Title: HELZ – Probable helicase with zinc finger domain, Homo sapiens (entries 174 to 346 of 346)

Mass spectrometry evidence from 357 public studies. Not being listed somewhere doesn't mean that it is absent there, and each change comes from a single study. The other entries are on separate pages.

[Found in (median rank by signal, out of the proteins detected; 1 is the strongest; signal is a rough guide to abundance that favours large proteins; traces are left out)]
- GAMG cells | #4100 of 6600 (1 study)
- DLD-1 cells | #4900 of 9300 (2 studies, 4600 to 5200)
- PSN1 cells | #4800 of 8900 (1 study)
- HCCLM3 cells | #3900 of 5800 (1 study)
- Huh7 cells (Homo sapiens with SARS coronavirus) | #4100 of 6500 (1 study)
- colorectal cancer organoids | #4100 of 6400 (1 study)
- iPSC-derived endothelial cells | #4200 of 6700 (1 study)
- MD55A3 cells | #4500 of 7700 (1 study)
- NCI-H1568 cells | #4400 of 7200 (1 study)
- induced neurons | #4700 of 8100 (2 studies, 3800 to 5600)
- HEL92.1.7 cells | #4000 of 5800 (1 study)
- HaCaT cells | #4800 of 8400 (3 studies, 3200 to 4800)
- prostate cancer cells | #5100 of 9600 (1 study)
- UT-7 cells | #4000 of 5900 (1 study)
- medulloblastoma | #4800 of 8200 (1 study)
- SKOV3-IP1 cells | #4200 of 6300 (1 study)
- iPSC-derived cardiomyocytes | #4200 of 6200 (3 studies, 3900 to 6000)
- medulloblastoma tumor | #4800 of 8300 (1 study)
- bone marrow mesenchymal stem cells | #4500 of 7100 (1 study)
- osteosarcoma cells | #4500 of 7100 (1 study)
- GP2d cells | #4400 of 6700 (1 study)
- QBI-293 cells | #4400 of 7000 (1 study)
- giant cell tumor of bone cells | #4500 of 7000 (1 study)
- colon organoids | #4400 of 6800 (1 study)
- SEM cells | #4900 of 8100 (1 study)
- NB4 cells | #4200 of 6000 (1 study)
- OVCAR-8 cells | #4200 of 6000 (1 study)
- LS1034 cells | #4800 of 7900 (1 study)
- cerebral organoids | #4800 of 7700 (2 studies, 4100 to 5400)
- HFFF2 cells (Homo sapiens with Human betaherpesvirus 5) | #4500 of 6800 (1 study)
- SU.86.86 cells | #4900 of 7900 (1 study)
- Caco-2 cells (Homo sapiens with Severe acute respiratory syndrome coronavirus 2) | #4700 of 7400 (1 study)
- iPSC-derived midbrain progenitor cells | #4500 of 6700 (1 study)
- Calu-3 cells (Homo sapiens with Severe acute respiratory syndrome coronavirus 2) | #4800 of 7400 (2 studies, 4700 to 4800)
- foreskin fibroblasts | #4700 of 7200 (1 study)
- Ishikawa cells | #4600 of 6800 (1 study)
- SW1463 cells | #5200 of 8600 (1 study)
- HFFF2 cells | #4600 of 6700 (1 study)
- dermal fibroblasts | #4700 of 7100 (2 studies, 3800 to 5600)
- SW1990 cells | #4700 of 7000 (1 study)
- Merkel cell carcinoma xenograft tumor (Homo sapiens with Mus musculus) | #5800 of 11000 (1 study)
- osteoblasts | #4800 of 7100 (1 study)
- A431 cells | #5100 of 8000 (2 studies, 4700 to 5500)
- Calu-3 cells | #4900 of 7400 (1 study)
- OV81.2 cells | #4800 of 7200 (1 study)
- A549 cells | #5200 of 8100 (7 studies, 4700 to 5900)
- placenta barrier model | #4900 of 7200 (1 study)
- head and neck squamous cell carcinoma tumor | #5700 of 9200 (1 study)
- SNU-C5 cells | #5300 of 8000 (1 study)
- SNU-C5 cells (Homo sapiens with Escherichia coli) | #5700 of 9100 (1 study)
- pancreatic tumor | #5200 of 7600 (1 study)
- LPS141 cells | #5700 of 8200 (1 study)
- mobilized peripheral blood CD34+ cells | #5700 of 8300 (1 study)
- SW480 cells | #6000 of 8500 (3 studies, 4900 to 6100)
- lung | #6400 of 9800 (2 studies, 6000 to 6900)
- colorectal tumor | #6500 of 10000 (1 study)

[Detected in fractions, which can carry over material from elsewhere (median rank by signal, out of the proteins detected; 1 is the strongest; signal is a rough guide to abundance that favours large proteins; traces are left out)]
- iPSC-derived cortical neurons, insoluble fraction | #530 of 3200 (1 study)
- HEK293T cells, microsomes | #840 of 5600 (1 study)

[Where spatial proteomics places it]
- high-density nucleosol, including ribosome | HCC827 cells, MCF7 cells, NCI-H322 cells

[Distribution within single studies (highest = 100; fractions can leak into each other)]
- MDA-MB-453 cells 100, HCC2157 cells 76, HCC1599 cells 70, SUM185PE cells 57, down to MDA-MB-468 cells 44
- OCI-AML3 cells 100, Kasumi-1 cells 85, SIG-M5 cells 77, THP-1 cells 73, down to SD-1 cells 17
- COR-L24 cells 100, KYSE-270 cells 76, TT cells 74, SU.86.86 cells 47
- AsPC-1 cells 100, MIA PaCa-2 cells 42, Panc 10.05 cells 29, SW1990 cells 15, down to HPAC cells 7
- Jurkat cells 100, RKO cells 80, K562 cells 61, HEK293 cells 56, down to A549 cells 11
- fractions of HEK293T cells: microsomes 100, REEP5-positive ER membrane vesicles 52, whole 44
- fractions of HEK293T cells: microsomes 100, SEC61b-positive ER membrane vesicles 30, whole 28

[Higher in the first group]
- urea-soluble insoluble fraction of human HEK293 cells transfected with huntingtin exon 1 constructs | Httex1 72Q vs Httex1 16Q | 5.6-fold (n=3)
- urea-soluble insoluble fraction of human HEK293 cells transfected with huntingtin exon 1 constructs | Httex1 72Q-GFP vs GFP alone | 3.1-fold (n=3)
- human induced pluripotent stem cells differentiated into keratinocytes in culture | passage 0 vs day 17 of differentiation | 1.6-fold (n=5)
- human Ff-I01 iPSCs differentiated into hepatocyte-like cells in 2D culture | day 4 of differentiation vs day 0 iPSCs | 1.5-fold (n=2)
- human Ff-I01 iPSCs differentiated into hepatocyte-like cells in 2D culture | day 9 of differentiation vs day 0 iPSCs | 1.5-fold (n=3)
- human Ff-I01 iPSCs differentiated into hepatocyte-like cells in 2D culture | day 11 of differentiation vs day 0 iPSCs | 1.8-fold (n=3)
- human Ff-I01 iPSCs differentiated into hepatocyte-like cells in 2D culture | day 13 of differentiation vs day 0 iPSCs | 1.4-fold (n=3)
- human LUHMES cells differentiated towards neurons in culture | day 15 of differentiation vs day 0, wild type | 1.7-fold (n=3)
- soluble nuclear fraction of human MB135 myoblasts with inducible PABPN1 Ala16 | doxycycline-induced expanded PABPN1 (Ala16) vs vehicle | 2.2-fold (n=3)

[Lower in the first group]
- human A549 lung epithelial cells carrying an ISG15-promoter Renilla reporter (AIR cells) | IFN-beta deltaS13 10x vs mock | 1.6-fold (n=3)
- cultured human cancer cells | IMT1 (96 h) vs untreated | 1.3-fold (n=5)
- 10-week cortical organoids differentiated from human induced pluripotent stem cells vs human induced pluripotent stem cells (UCLiOO017-A-1 line) | cortical organoids (IDMA medium) vs undifferentiated iPSCs | 7.3-fold (n=3)
- 10-week cortical organoids differentiated from human induced pluripotent stem cells vs human induced pluripotent stem cells (UCLiOO017-A-1 line) | cortical organoids (BrainPhys medium) vs undifferentiated iPSCs | 6-fold (n=3)
- embryoid bodies differentiated from human hi12 iPSCs vs human hi12 induced pluripotent stem cells | embryoid bodies vs iPSCs | 1.8-fold (n=3)
- human HCT-116 colon cancer cells | CB039 (24 h) vs DMSO | 1.5-fold (n=4)
- human HCT116 cells | indisulam (24 h) vs DMSO | 2.4-fold (n=6)
- human HEK293T cells | MG132 vs DMSO in cysteine-free medium | 1.6-fold (n=4)
- human HMC3 microglial cells | narciclasine (24 h) vs DMSO | 1.8-fold (n=3)
- human HMC3 microglial cells | Torin2 (24 h) vs DMSO | 1.9-fold (n=3)
- human induced pluripotent stem cells 201B7 vs human dermal fibroblasts HDF1388 in culture | iPSC 201B7 vs parental dermal fibroblasts | 1.6-fold (n=3)
- human KOLF2.1J iPSCs differentiated into neurons in culture | day 10 of neuronal differentiation vs undifferentiated iPSCs | 1.7-fold (n=5)
- human KOLF2.1J iPSCs differentiated into neurons in culture | day 14 of neuronal differentiation vs undifferentiated iPSCs | 2-fold (n=5)
- human KOLF2.1J iPSCs differentiated into neurons in culture | day 21 of neuronal differentiation vs undifferentiated iPSCs | 2-fold (n=5)
- human K029A melanoma cells | chronic BRAF-inhibitor resistant vs parental, both DMSO-treated | 1.4-fold (n=3)
- human K562 cells with SNORD127 gene inactivated | PMA vs untreated, in SNORD127-inactivated cells | 1.5-fold (n=3)
- human LNCaP cells grown in charcoal-stripped serum medium | 10 nM R1881 vs ethanol vehicle | 1.5-fold (n=3)
- human MCF-7 breast cancer cells FACS-sorted from 3D spheroids | co-culture with neural progenitor cells vs spheroids alone | 1.4-fold (n=4)
- in vitro polarized macrophages derived from blood monocytes of healthy donors | M1 polarization (LPS + IFN-gamma) vs M2 polarization (IL-4 + IL-13) | quantified only in M2 macrophages (n=3)
- human PaTu-8902 pancreatic cancer cells | 500 nM brequinar (7 days) vs DMSO | 1.6-fold (n=3)
- human PaTu-8902 pancreatic cancer cells | 5 uM brequinar (7 days) vs DMSO | 1.7-fold (n=3)
- human ReNcell neural stem cells differentiated into neurons | day 8 vs day 0 of neuronal induction, 2D culture | 1.3-fold (n=2)
- human ReNcell neural stem cells differentiated into neurons | day 18 vs day 0 of neuronal induction, 2D culture | 1.3-fold (n=2)
- human ReNcell neural stem cells differentiated into neurons | day 3 vs day 0 of neuronal induction, 3D culture | 1.3-fold (n=2)
- human ReNcell neural stem cells differentiated into neurons | day 8 vs day 0 of neuronal induction, 3D culture | 1.3-fold (n=2)
- human ReNcell neural stem cells differentiated into neurons | day 18 vs day 0 of neuronal induction, 3D culture | 1.4-fold (n=2)
- human SH-SY5Y neuroblastoma cells | differentiated vs undifferentiated, wild type | 1.9-fold (n=3)
- human THP-1 cells | Semliki Forest virus infection vs mock | 3.4-fold (n=4)
- human U251 glioblastoma cells under continuous temozolomide treatment | temozolomide for 6 days vs untreated | 1.6-fold (n=5)

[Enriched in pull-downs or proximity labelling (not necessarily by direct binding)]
- co-immunoprecipitations from human A549-ACE2 cells | anti-SND1 pull-down vs IgG, uninfected cells | 4.6-fold (n=2)
- co-immunoprecipitations from human A549-ACE2 cells | anti-SND1 pull-down vs IgG, SARS-CoV-2 infected cells | 4.7-fold (n=2)
- streptavidin pull-downs of mitochondrial fractions from human cultured cells expressing TurboID (BF) fusions | ATP5A pull-down vs mitochondrial-targeted control, empty vector, DMSO | 2.3-fold (n=3)
- anti-EZH2 pull-downs from human DIPG007 diffuse midline glioma cells vs anti-IgG control pull-downs from human DIPG007 diffuse midline glioma cells | EZH2 pull-down vs IgG control | quantified only in EZH2 IP (n=3)
- streptavidin pull-downs of BioID-labelled proteins from human Flp-In T-REx 293 cells | PIH1D1 BioID vs EGFP BioID, with FBS | 2.5-fold (n=3)
- streptavidin pull-downs of BioID-labelled proteins from human Flp-In T-REx 293 cells | PIH1D1 BioID vs EGFP BioID, starvation | 2.9-fold (n=3)
- streptavidin pull-downs of biotinylated proteins from human Flp-In T-REx 293 cells expressing FLAG-TurboID constructs | FLAG-TurboID-UPF1 vs FLAG-TurboID alone, in SMG7 knockout cells | quantified only in UPF1 SMG7 KO (n=3)
- lncRNA RAP-MS pull-downs from human foreskin fibroblasts lytically infected with HCMV Toledo | RNA1.2 sense probe vs antisense probe | quantified only in RNA1.2 sense (n=2)
- lncRNA RAP-MS pull-downs from human foreskin fibroblasts lytically infected with HCMV Toledo | RNA4.9 sense probe vs antisense probe | quantified only in RNA4.9 sense (n=2)
- streptavidin pull-downs of APEX2-labelled proteins from human HEK293 cells expressing APEX2-fused constructs | wild-type TTP-APEX2 pull-down vs GFP-APEX2 pull-down | 2.9-fold (n=3)
- streptavidin pull-downs of biotinylated proteins from human HEK293 DPP9 knockout Flp-In T-REx cells | HA-miniTurboID-DPP9 S730A pull-down vs cells without bait, both with thapsigargin | quantified only in mTB-DPP9 S730A bait (n=2)
- anti-GFP co-IPs from human HEK293T cells expressing eGFP-tagged proteins | wild-type eGFP-FUS co-IP vs FLAG-eGFP control co-IP | 400-fold (n=3)
- anti-GFP co-IPs from human HEK293T cells expressing eGFP-tagged proteins | P525L eGFP-FUS co-IP vs FLAG-eGFP control co-IP | 350-fold (n=3)
- human 293T cells | organic solvent extraction of cross-linked nucleic acid-protein complexes vs total cell lysate | 6.9-fold (n=3)
- anti-GFP pull-downs from human HEK293T cells transiently expressing GFP-fusion proteins | GFP-TRIB3 pull-down vs GFP alone | quantified only in TRIB3 WT (n=3)
- anti-GFP pull-downs from human HEK293T cells transiently expressing GFP-fusion proteins | GFP-TRIB3 N-terminal deletion pull-down vs GFP alone | quantified only in TRIB3 dN (n=3)
- anti-GFP pull-downs from human HEK293T cells transiently expressing GFP-fusion proteins | GFP-TRIB3 C-terminal deletion pull-down vs GFP alone | quantified only in TRIB3 dC (n=3)
- streptavidin pull-downs of biotinylated proteins from human HEK293T cells expressing BioID-Myc constructs | BioID-Myc-EYA4 pull-down vs BioID-Myc alone | 3.5-fold (n=4)
- BioID streptavidin pull-downs from human HEK293T cells | TRMT112-BirA* pull-down vs BirA* alone | 4.4-fold (n=5)
- BioID streptavidin pull-downs from human HEK293T cells | TRMT112-BirA* pull-down vs eGFP-BirA* | 2.4-fold (n=5)
- Af1521 macrodomain pull-downs from human HEK293T cells expressing YFP-PARP14 vs empty control-bead pull-downs from human HEK293T cells expressing YFP-PARP14 | Af1521 beads vs empty beads, with macrodomain 1 mutant PARP14 expressed | quantified only in MD1 Af1521 (n=5, technical repeats)
- streptavidin pull-downs of APEX2-labelled proteins from doxycycline-induced human HEK293T cells expressing APEX2 fusion constructs | wild-type TTP-APEX2 pull-down vs GFP-APEX2 control | 5.9-fold (n=3)
- streptavidin pull-downs of biotinylated proteins from human HEK-293T cells transduced with lentiviral constructs | TurboID::SQSTM1 pull-down vs TurboID alone | 6.4-fold (n=4)
- RNA-binding protein pull-downs from human Jurkat T cells co-incubated with EVs from RBE cells | EV RNA-tagged pull-down vs control, 3 h co-incubation | 12-fold (n=3)
- RNA-binding protein pull-downs from human Jurkat T cells co-incubated with EVs from RBE cells | EV RNA-tagged pull-down vs control, 5 h co-incubation | 6.4-fold (n=3)
- streptavidin pull-downs of biotin-labelled proteins from MALT1-knockout Jurkat cells reconstituted with UltraID constructs | UltraID-MALT1 wild type vs UltraID-P2A-MALT1 control | quantified only in UltraID-MALT1 wt (n=3)
- BioID streptavidin pull-downs from human melanoma cells | MCAM-BirA*-HA pull-down vs Lyn11-BirA*-HA pull-down | 4-fold (n=3)
- XO44 probe pull-downs from human MV4-11 cells | 1 µM XO44 probe vs no probe (DMSO only) | quantified only in Probe only (n=2)
- streptavidin pull-downs from human SH-SY5Y cells stably expressing myc-APEX2-CCNF | APEX2-CCNF biotinylation with biotin-phenol vs without biotin-phenol | quantified only in with biotin-phenol (n=3)
- BioID proximity-labelled proteins from human T-REx HEK293 cells | NS2B BioID vs negative control | 5.1-fold (n=4)
- streptavidin pull-downs from human U2OS cells expressing myc-BirA* constructs | myc-BirA*-TLE3 proximity labelling vs myc-BirA* alone | quantified only in TLE3 bait (n=2)
- streptavidin pull-downs of APEX-biotinylated proteins from tetracycline-induced human U2OS cells under sodium arsenate stress | G3BP1-APEX vs NES-APEX pull-down, both with DMSO and arsenate stress | 2.1-fold (n=3)
- streptavidin pull-downs of APEX-biotinylated proteins from tetracycline-induced human U2OS cells under sodium arsenate stress | G3BP1-APEX vs NES-APEX pull-down, both with QUMA-1 and arsenate stress | 2.1-fold (n=4)
- streptavidin pull-downs of biotinylated proteins from human U87-MG cells expressing doxycycline-induced MX2 constructs with TurboID | MX2-TurboID fusion vs TurboID released from MX2 (T2A control), no interferon | 5.5-fold (n=4)
- streptavidin pull-downs of biotinylated proteins from human U87-MG cells expressing doxycycline-induced MX2 constructs with TurboID | MX2-TurboID fusion vs TurboID released from MX2 (T2A control), both infected with HSV-1 | 6.4-fold (n=4)

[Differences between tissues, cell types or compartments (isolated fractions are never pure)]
- human HEK293T cells expressing cleavable epitope-tagged REEP5 | microsomes vs cell lysate | 2.2-fold higher (n=3)
- human HEK293T cells expressing cleavable epitope-tagged SEC61b | microsomes vs cell lysate | 3.5-fold higher (n=3)

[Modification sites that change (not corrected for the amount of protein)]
- K1293 acetylation (P42694): human HAP1 cells | MS-275 (3 µM, 24 h) vs untreated | 1.5-fold higher (n=3)
- K1299 acetylation (P42694): human HAP1 cells | HDAC3 knockout with catalytically inactive HDAC3 vs wild type | 1.7-fold higher (n=3)
- S1126 phosphorylation (P42694): human OVCAR5 ovarian cancer cells | cisplatin for 24 h vs untreated, V5 control cells | 1.7-fold lower (n=4)
- S1126 phosphorylation (P42694): human OVCAR5 ovarian cancer cells | cisplatin for 24 h vs untreated, V5-CT45 cells | 2.2-fold lower (n=4)
- S1126 phosphorylation (P42694): human retinal pigment epithelial cells | okadaic acid vs untreated | 1.3-fold lower (n=3)
- S1247 phosphorylation (P42694): human BT-474 cells | 10% serum (10 min) vs untreated | 2.7-fold lower (n=4)
- S1247 phosphorylation (P42694): human cardiac myocytes (HCM) in culture | 10% serum (10 min) vs untreated | 6.3-fold lower (n=4)
- S1247 phosphorylation (P42694): human DLD-1 cells | 10% serum (10 min) vs untreated | 2.7-fold lower (n=4)
- S1247 phosphorylation (P42694): human HaCaT cells | 10% serum (10 min) vs untreated | 160-fold lower (n=4)
- S1247 phosphorylation (P42694): human ML-1 cells | 10% serum (10 min) vs untreated | 3.6-fold lower (n=4)
- S1317 phosphorylation (P42694): human 5637 bladder cancer cells | hypoxia and glucose deprivation vs normoxia and glucose-replete | 3.1-fold lower (n=3)
- S1317 phosphorylation (P42694): human Jurkat T cells | activation for 6 h vs unstimulated | 2.2-fold lower (n=3)
- S1317 phosphorylation (P42694): human PANC-1 pancreatic carcinoma cells | vvDD-IL2 vaccinia virus infection vs mock | 1.3-fold lower (n=4)
- S1317 phosphorylation (P42694): human retinal pigment epithelial cells | okadaic acid vs untreated | 1.3-fold lower (n=3)
- S1317 phosphorylation (P42694): human T24 bladder cancer cells | hypoxia and glucose deprivation vs normoxia and glucose-replete | 1.8-fold lower (n=3)
- S1317 phosphorylation (P42694): human U251 glioblastoma cells | 10 µM ALGERNON (72 h) vs untreated | 1.6-fold lower (n=4)
- S1614 phosphorylation (P42694): human OVCAR5 ovarian cancer cells | cisplatin for 24 h vs untreated, V5 control cells | 2.3-fold higher (n=4)
- S1614 and/or S1620 phosphorylation (P42694): differentiated human SGBS adipocytes at day 12 | 2 µM rosiglitazone vs solvent control | 1.9-fold lower (n=4)
- S1620 phosphorylation (P42694): human cardiac myocytes (HCM) in culture | 10% serum (10 min) vs untreated | 1.6-fold higher (n=4)
- S1741 phosphorylation (P42694): human RPE-1 retinal pigment epithelial cells | DYRK1A(WT)-SFB overexpression vs parental | 1.4-fold higher (n=4)
- S1763 phosphorylation (P42694): human BL-2 Burkitt lymphoma cells | 30 min anti-IgM stimulation vs unstimulated, both with DMSO solvent | 1.3-fold higher (n=2)
- S1763 phosphorylation (P42694): human DLD-1 cells | 10% serum (10 min) vs untreated | 1.9-fold higher (n=4)
- S1764 phosphorylation (P42694): human BE(2)-C MYCN-amplified neuroblastoma cells | MitoQ vs untreated | quantified only in MitoQ (n=3)
- S1883 phosphorylation (P42694): human BL-2 Burkitt lymphoma cells | 30 min anti-IgM stimulation vs unstimulated, both with DMSO solvent | 1.6-fold lower (n=2)
- T1163 phosphorylation (P42694): human HaCaT cells | 10% serum (10 min) vs untreated | 150-fold lower (n=4)
- T1163 phosphorylation (P42694): human RPE-1 retinal pigment epithelial cells | DYRK1A(WT)-SFB overexpression vs parental | 1.8-fold higher (n=4)
- T1163 phosphorylation (P42694): human RPE-1 retinal pigment epithelial cells | kinase-dead DYRK1A(K188R)-SFB vs wild-type DYRK1A-SFB overexpression | 1.7-fold lower (n=4)
- T1736 phosphorylation (P42694): differentiated human SGBS adipocytes at day 12 | 2 µM rosiglitazone vs solvent control | quantified only in rosiglitazone (n=4)
- Y1326 phosphotyrosine (P42694): human TMD8 lymphoma cells expressing BTK | BTK L528W vs wild-type BTK, both DMSO-treated | 1.6-fold lower (n=2)
- Y1326 phosphotyrosine (P42694): human TMD8 lymphoma cells expressing BTK | pirtobrutinib vs DMSO in wild-type BTK cells | 1.7-fold lower (n=2)
- Y1326 phosphotyrosine (P42694): human TMD8 lymphoma cells expressing BTK | pirtobrutinib vs DMSO in BTK L528W cells | 1.7-fold lower (n=3)
- Y1758 phosphorylation (P42694): human BL-2 Burkitt lymphoma cells | 30 min anti-IgM stimulation vs unstimulated, both with DMSO solvent | 2.3-fold higher (n=2)